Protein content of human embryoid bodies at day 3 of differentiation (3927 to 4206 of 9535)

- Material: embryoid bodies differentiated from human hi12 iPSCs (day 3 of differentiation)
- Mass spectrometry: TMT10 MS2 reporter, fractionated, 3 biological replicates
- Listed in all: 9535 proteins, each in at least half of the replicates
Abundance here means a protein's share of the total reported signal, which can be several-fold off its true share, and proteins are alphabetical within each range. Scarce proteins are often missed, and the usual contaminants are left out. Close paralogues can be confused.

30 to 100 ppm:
gene	accession	protein name
A0A1P0AZG4	A0A1P0AZG4	
ACAD10	Q6JQN1	Acyl-CoA dehydrogenase family member 10
ACOT2/ACOT1	P49753	Acyl-coenzyme A thioesterase 2, mitochondrial
ACTR10	Q9NZ32	Actin-related protein 10
ADPRS	Q9NX46	ADP-ribosylhydrolase ARH3
AIDA	Q96BJ3	Axin interactor, dorsalization-associated protein
ALAS1	P13196	5-aminolevulinate synthase, non-specific, mitochondrial
ALG11	Q2TAA5	GDP-Man:Man(3)GlcNAc(2)-PP-Dol alpha-1,2-mannosyltransferase
ALG5	Q9Y673	Dolichyl-phosphate beta-glucosyltransferase
ANGEL2	Q5VTE6	Protein angel homolog 2
ANKRD27	Q96NW4	Ankyrin repeat domain-containing protein 27
AP3M1	Q9Y2T2	AP-3 complex subunit mu-1
ARHGAP4	P98171	Rho GTPase-activating protein 4
ARL1	P40616	ADP-ribosylation factor-like protein 1
ATE1	F5GXE4	Arginyl-tRNA--protein transferase 1
ATG2B	Q96BY7	Autophagy-related protein 2 homolog B
ATG3	Q9NT62	Ubiquitin-like-conjugating enzyme ATG3
ATG5	Q9H1Y0	Autophagy protein 5
ATL1	Q8WXF7	Atlastin-1
B4GALT4	O60513	Beta-1,4-galactosyltransferase 4
BABAM2	Q9NXR7	BRISC and BRCA1-A complex member 2
BACC1	Q8IXM2	BPTF-associated chromatin complex component 1
BAG3	O95817	BAG family molecular chaperone regulator 3
BAG5	Q9UL15	BAG family molecular chaperone regulator 5
BANF1	O75531	Barrier-to-autointegration factor
BCKDK	O14874	Branched-chain alpha-ketoacid dehydrogenase kinase
BCL2L13	Q9BXK5	Bcl-2-like protein 13
BLVRB	P30043	Flavin reductase (NADPH)
BRCA1	P38398	Breast cancer type 1 susceptibility protein
C19orf53	Q9UNZ5	Leydig cell tumor 10 kDa protein homolog
CALM3/CALM2/CALM1	P0DP25	Calmodulin-3
CAMK2D	Q13557	Calcium/calmodulin-dependent protein kinase type II subunit delta
CAMKMT	Q7Z624	Calmodulin-lysine N-methyltransferase
CAP2	P40123	Adenylyl cyclase-associated protein 2
CARHSP1	Q9Y2V2	Calcium-regulated heat-stable protein 1
CBFA2T2	O43439	Protein CBFA2T2
CCDC90B	Q9GZT6	Coiled-coil domain-containing protein 90B, mitochondrial
CCNA2	P20248	Cyclin-A2
CD74	P04233	HLA class II histocompatibility antigen gamma chain
CDH2	P19022	Cadherin-2
CEP170B	Q9Y4F5	Centrosomal protein of 170 kDa protein B
CEP43	O95684	Centrosomal protein 43
CEP55	Q53EZ4	Centrosomal protein of 55 kDa
CEP85	Q6P2H3	Centrosomal protein of 85 kDa
CEP97	Q8IW35	Centrosomal protein of 97 kDa
CES1	P23141	Liver carboxylesterase 1
CHM	P24386	Rab proteins geranylgeranyltransferase component A 1
CHMP1B	Q7LBR1	Charged multivesicular body protein 1b
CHMP7	Q8WUX9	Charged multivesicular body protein 7
CLASRP	Q8N2M8	CLK4-associating serine/arginine rich protein
CLYBL	Q8N0X4	Citramalyl-CoA lyase, mitochondrial
CMSS1	Q9BQ75	Protein CMSS1
COASY	Q13057	Bifunctional coenzyme A synthase
COL5A1	P20908	Collagen alpha-1(V) chain
COPS7A	Q9UBW8	COP9 signalosome complex subunit 7a
COX15	Q7KZN9	Heme A synthase COX15
CRACD	Q6ZU35	Capping protein-inhibiting regulator of actin dynamics
CSNK1G3	Q9Y6M4	Casein kinase I isoform gamma-3
CYB5B	O43169	Cytochrome b5 type B
DAGLB	Q8NCG7	Diacylglycerol lipase-beta
DCTN6	O00399	Dynactin subunit 6
DCUN1D1	Q96GG9	DCN1-like protein 1
DCXR	Q7Z4W1	L-xylulose reductase
DIAPH2	O60879	Protein diaphanous homolog 2
DLGAP4	Q9Y2H0	Disks large-associated protein 4
DNASE2	O00115	Deoxyribonuclease-2-alpha
DOCK11	Q5JSL3	Dedicator of cytokinesis protein 11
DPH2	Q9BQC3	2-(3-amino-3-carboxypropyl)histidine synthase subunit 2
DPH6	Q7L8W6	Diphthine--ammonia ligase
DRAP1	Q14919	Dr1-associated corepressor
DROSHA	Q9NRR4	Ribonuclease 3
EHHADH	Q08426	Peroxisomal bifunctional enzyme
EMC10	Q5UCC4	ER membrane protein complex subunit 10
EMC4	Q5J8M3	ER membrane protein complex subunit 4
ENY2	Q9NPA8	Transcription and mRNA export factor ENY2
EPS8	Q12929	Epidermal growth factor receptor kinase substrate 8
EXOSC6	Q5RKV6	Exosome complex component MTR3
FABP3	P05413	Fatty acid-binding protein, heart
FAM76A	Q8TAV0	Protein FAM76A
FBXO22	Q8NEZ5	F-box only protein 22
FBXO5	Q9UKT4	F-box only protein 5
FHL3	Q13643	Four and a half LIM domains protein 3
FLCN	Q8NFG4	Folliculin
FLVCR1	Q9Y5Y0	Choline/ethanolamine transporter FLVCR1
FMNL3	Q8IVF7	Formin-like protein 3
FRA10AC1	Q70Z53	Protein FRA10AC1
FUCA1	P04066	Tissue alpha-L-fucosidase
FYTTD1	Q96QD9	UAP56-interacting factor
GBA2	Q9HCG7	Non-lysosomal glucosylceramidase
GCFC2	P16383	Intron Large complex component GCFC2
GDAP1	Q8TB36	Ganglioside-induced differentiation-associated protein 1
GGA1	Q9UJY5	ADP-ribosylation factor-binding protein GGA1
GINS3	Q9BRX5	DNA replication complex GINS protein PSF3
GIT2	Q14161	ARF GTPase-activating protein GIT2
GMIP	Q9P107	GEM-interacting protein
GON4L	Q3T8J9	GON-4-like protein
GPC1	P35052	Glypican-1
HAUS7	Q99871	HAUS augmin-like complex subunit 7
HEATR6	Q6AI08	HEAT repeat-containing protein 6
HIBADH	P31937	3-hydroxyisobutyrate dehydrogenase, mitochondrial
HLA-A	P04439	HLA class I histocompatibility antigen, A alpha chain
HSD17B7	P56937	3-keto-steroid reductase/17-beta-hydroxysteroid dehydrogenase 7
INTS14	Q96SY0	Integrator complex subunit 14
ISCA1	Q9BUE6	Iron-sulfur cluster assembly 1 homolog, mitochondrial
ISCU	Q9H1K1	Iron-sulfur cluster assembly enzyme ISCU
ITCH	Q96J02	E3 ubiquitin-protein ligase Itchy homolog
ITPA	Q9BY32	Inosine triphosphate pyrophosphatase
JMY	Q8N9B5	Junction-mediating and -regulatory protein
KBTBD7	Q8WVZ9	Kelch repeat and BTB domain-containing protein 7
KCTD3	Q9Y597	BTB/POZ domain-containing protein KCTD3
KLHL12	Q53G59	Kelch-like protein 12
KLHL25	Q9H0H3	Kelch-like protein 25
LANCL1	O43813	Glutathione S-transferase LANCL1
LGALS1	P09382	Galectin-1
LPIN2	Q92539	Phosphatidate phosphatase LPIN2
LSM12	Q3MHD2	Protein LSM12
LSM6	P62312	U6 snRNA-associated Sm-like protein LSm6
LZIC	Q8WZA0	Protein LZIC
LZTFL1	Q9NQ48	Leucine zipper transcription factor-like protein 1
MAD2L2	Q9UI95	Mitotic spindle assembly checkpoint protein MAD2B
MAPKAPK3	Q16644	MAP kinase-activated protein kinase 3
MARS2	Q96GW9	Methionine--tRNA ligase, mitochondrial
MAT1A	Q00266	S-adenosylmethionine synthase isoform type-1
MB21D2	Q8IYB1	Nucleotidyltransferase MB21D2
MCAM	P43121	Cell surface glycoprotein MUC18
MCRS1	Q96EZ8	Microspherule protein 1
MEAK7	Q6P9B6	MTOR-associated protein MEAK7
MED18	Q9BUE0	Mediator of RNA polymerase II transcription subunit 18
MED20	Q9H944	Mediator of RNA polymerase II transcription subunit 20
MGST3	O14880	Glutathione S-transferase 3, mitochondrial
MICU2	Q8IYU8	Calcium uptake protein 2, mitochondrial
MINK1	Q8N4C8	Misshapen-like kinase 1
MMP2	P08253	72 kDa type IV collagenase
MOB1A	Q9H8S9	MOB kinase activator 1A
MRPL28	Q13084	Large ribosomal subunit protein bL28m
MRPL49	Q13405	Large ribosomal subunit protein mL49
MRPS18B	Q9Y676	Small ribosomal subunit protein mS40
MRPS25	P82663	Small ribosomal subunit protein mS25
MRPS6	P82932	Small ribosomal subunit protein bS6m
MRRF	Q96E11	Ribosome-recycling factor, mitochondrial
MSTO1	Q9BUK6	Protein misato homolog 1
MT-CO2	P00403	Cytochrome c oxidase subunit 2
MTERF3	Q96E29	Transcription termination factor 3, mitochondrial
MTIF3	Q9H2K0	Translation initiation factor IF-3, mitochondrial
MTMR1	Q13613	Phosphatidylinositol-3-phosphate phosphatase MTMR1
MTMR6	Q9Y217	Phosphatidylinositol-3,5-bisphosphate 3-phosphatase MTMR6
NAGK	Q9UJ70	N-acetyl-D-glucosamine kinase
NBEAL2	Q6ZNJ1	Neurobeachin-like protein 2
NCAPH2	Q6IBW4	Condensin-2 complex subunit H2
NDUFS6	O75380	NADH dehydrogenase [ubiquinone] iron-sulfur protein 6, mitochondrial
NECAP1	Q8NC96	Adaptin ear-binding coat-associated protein 1
NECTIN1	Q15223	Nectin-1
NEXN	Q0ZGT2	Nexilin
NIPSNAP2	O75323	Protein NipSnap homolog 2
NOP53	Q9NZM5	Ribosome biogenesis protein NOP53
NSMCE1	Q8WV22	Non-structural maintenance of chromosomes element 1 homolog
NSMCE3	Q96MG7	Non-structural maintenance of chromosomes element 3 homolog
NUMBL	Q9Y6R0	Numb-like protein
OCLN	Q16625	Occludin
OSBPL11	Q9BXB4	Oxysterol-binding protein-related protein 11
OSBPL3	Q9H4L5	Oxysterol-binding protein-related protein 3
PAN3	Q58A45	PAN2-PAN3 deadenylation complex subunit PAN3
PARS2	Q7L3T8	Probable proline--tRNA ligase, mitochondrial
PATJ	Q8NI35	InaD-like protein
PAXIP1	Q6ZW49	PAX-interacting protein 1
PCLAF	Q15004	PCNA-associated factor
PDGFRB	P09619	Platelet-derived growth factor receptor beta
PHACTR4	Q8IZ21	Phosphatase and actin regulator 4
PHC1	P78364	Polyhomeotic-like protein 1
PHF10	Q8WUB8	PHD finger protein 10
PHF20	Q9BVI0	PHD finger protein 20
PIMREG	Q9BSJ6	Protein PIMREG
PIP4K2A	P48426	Phosphatidylinositol 5-phosphate 4-kinase type-2 alpha
PIP4K2B	P78356	Phosphatidylinositol 5-phosphate 4-kinase type-2 beta
PIP4P1	Q86T03	Type 1 phosphatidylinositol 4,5-bisphosphate 4-phosphatase
PIP5K1A	A6PW57	Phosphatidylinositol-4-phosphate 5-kinase type 1 alpha
PISD	Q9UG56	Phosphatidylserine decarboxylase proenzyme, mitochondrial
PKP3	Q9Y446	Plakophilin-3
PLCD1	P51178	1-phosphatidylinositol 4,5-bisphosphate phosphodiesterase delta-1
PPIE	Q9UNP9	Peptidyl-prolyl cis-trans isomerase E
PPP1R13L	Q8WUF5	RelA-associated inhibitor
PPP1R18	Q6NYC8	Phostensin
PPP4C	P60510	Serine/threonine-protein phosphatase 4 catalytic subunit
PPP6R1	Q9UPN7	Serine/threonine-protein phosphatase 6 regulatory subunit 1
PROSER1	Q86XN7	Proline and serine-rich protein 1
PRR11	Q96HE9	Proline-rich protein 11
PRRC1	Q96M27	Protein PRRC1
PTGIS	Q16647	Prostacyclin synthase
PTPN9	P43378	Tyrosine-protein phosphatase non-receptor type 9
PTPRK	Q15262	Receptor-type tyrosine-protein phosphatase kappa
PUDP	Q08623	Pseudouridine-5'-phosphatase
RAB35	Q15286	Ras-related protein Rab-35
RAB3A	P20336	Ras-related protein Rab-3A
RAB43	Q86YS6	Ras-related protein Rab-43
RABGGTB	P53611	Geranylgeranyl transferase type-2 subunit beta
RAP2B	P61225	Ras-related protein Rap-2b
RBM33	Q96EV2	RNA-binding protein 33
RBM7	Q9Y580	RNA-binding protein 7
RBMX2	Q9Y388	RNA-binding motif protein, X-linked 2
RBPMS	Q93062	RNA-binding protein with multiple splicing
RELA	Q04206	Transcription factor p65
RERE	Q9P2R6	Arginine-glutamic acid dipeptide repeats protein
RIC8B	Q9NVN3	Chaperone Ric-8B
RIMOC1	A6NDU8	RAB7A-interacting MON1-CCZ1 complex subunit 1
RINT1	Q6NUQ1	RAD50-interacting protein 1
RIPK2	O43353	Receptor-interacting serine/threonine-protein kinase 2
RPE	Q96AT9	Ribulose-phosphate 3-epimerase
RPIA	P49247	Ribose-5-phosphate isomerase
RPS19BP1	Q86WX3	Active regulator of SIRT1
RTN3	O95197	Reticulon-3
SARAF	Q96BY9	Store-operated calcium entry-associated regulatory factor
SC5D	O75845	Lathosterol oxidase
SCAMP1	O15126	Secretory carrier-associated membrane protein 1
SELENON	Q9NZV5	Selenoprotein N
SETMAR	Q53H47	Histone-lysine N-methyltransferase SETMAR
SH3BGRL3	Q9H299	SH3 domain-binding glutamic acid-rich-like protein 3
SHPRH	Q149N8	E3 ubiquitin-protein ligase SHPRH
SLAIN2	Q9P270	SLAIN motif-containing protein 2
SLC25A12	O75746	Electrogenic aspartate/glutamate antiporter SLC25A12, mitochondrial
SMARCAL1	Q9NZC9	SWI/SNF-related matrix-associated actin-dependent regulator of chromatin subfamily A-like protein 1
SNX7	Q9UNH6	Sorting nexin-7
SNX8	Q9Y5X2	Sorting nexin-8
SPIN1	Q9Y657	Spindlin-1
SREK1	Q8WXA9	Splicing regulatory glutamine/lysine-rich protein 1
SSH3	Q8TE77	Protein phosphatase Slingshot homolog 3
STEEP1	Q9H5V9	STING ER exit protein
STK38	Q15208	Serine/threonine-protein kinase 38
STRN4	Q9NRL3	Striatin-4
SV2A	Q7L0J3	Synaptic vesicle glycoprotein 2A
SYT6	Q5T7P8	Synaptotagmin-6
TAF9	Q16594	Transcription initiation factor TFIID subunit 9
TANGO6	Q9C0B7	Transport and Golgi organization protein 6 homolog
TBC1D10B	Q4KMP7	TBC1 domain family member 10B
TBC1D17	Q9HA65	TBC1 domain family member 17
TBP/TBPL2	P20226	TATA-box-binding protein
TBPL1	P62380	TATA box-binding protein-like 1
TDP2	O95551	Tyrosyl-DNA phosphodiesterase 2
THG1L	Q9NWX6	Probable tRNA(His) guanylyltransferase
THOC7	Q6I9Y2	THO complex subunit 7
TIMM23/TIMM23B	O14925	Mitochondrial import inner membrane translocase subunit Tim23
TMEM131L	A2VDJ0	Transmembrane protein 131-like
TMEM245	Q9H330	Transmembrane protein 245
TMEM30A	Q9NV96	Cell cycle control protein 50A
TOR1A	O14656	Torsin-1A
TRABD	Q9H4I3	TraB domain-containing protein
TRAPPC3	O43617	Trafficking protein particle complex subunit 3
TRAPPC6B	Q86SZ2	Trafficking protein particle complex subunit 6B
TRIM21	P19474	E3 ubiquitin-protein ligase TRIM21
TRIR	Q9BQ61	Telomerase RNA component interacting RNase
TTC5	Q8N0Z6	Tetratricopeptide repeat protein 5
TYW1/TYW1B	Q9NV66	S-adenosyl-L-methionine-dependent tRNA 4-demethylwyosine synthase TYW1
UBE2D3	P61077	Ubiquitin-conjugating enzyme E2 D3
UBE2E3	Q969T4	Ubiquitin-conjugating enzyme E2 E3
UBE2H	P62256	Ubiquitin-conjugating enzyme E2 H
UBE2L3/UBE2L5	P68036	Ubiquitin-conjugating enzyme E2 L3
UBE2R2	Q712K3	Ubiquitin-conjugating enzyme E2 R2
UBL7	Q96S82	Ubiquitin-like protein 7
UCHL3	P15374	Ubiquitin carboxyl-terminal hydrolase isozyme L3
UFC1	Q9Y3C8	Ubiquitin-fold modifier-conjugating enzyme 1
UQCC2	Q9BRT2	Ubiquinol-cytochrome c reductase complex assembly factor 2
UQCRH/UQCRHL	P07919	Cytochrome b-c1 complex subunit 6, mitochondrial
URI1	O94763	Unconventional prefoldin RPB5 interactor 1
VPS13D	Q5THJ4	Intermembrane lipid transfer protein VPS13D
VPS28	Q9UK41	Vacuolar protein sorting-associated protein 28 homolog
VPS52	Q8N1B4	Vacuolar protein sorting-associated protein 52 homolog
VTI1B	Q9UEU0	Vesicle transport through interaction with t-SNAREs homolog 1B
WARS2	Q9UGM6	Tryptophan--tRNA ligase, mitochondrial
WEE1	P30291	Wee1-like protein kinase
WWP2	O00308	NEDD4-like E3 ubiquitin-protein ligase WWP2
XIAP	P98170	E3 ubiquitin-protein ligase XIAP
YEATS4	O95619	YEATS domain-containing protein 4
ZBTB10	Q96DT7	Zinc finger and BTB domain-containing protein 10
ZCCHC7	Q8N3Z6	Zinc finger CCHC domain-containing protein 7
ZMYND11	Q15326	Zinc finger MYND domain-containing protein 11
ZNF185	O15231	Zinc finger protein 185
ZNF195	O14628	Zinc finger protein 195
ZNF330	Q9Y3S2	Zinc finger protein 330
ZNF48	Q96MX3	Zinc finger protein 48
ZNF593	O00488	Zinc finger protein 593
ZNF608	Q9ULD9	Zinc finger protein 608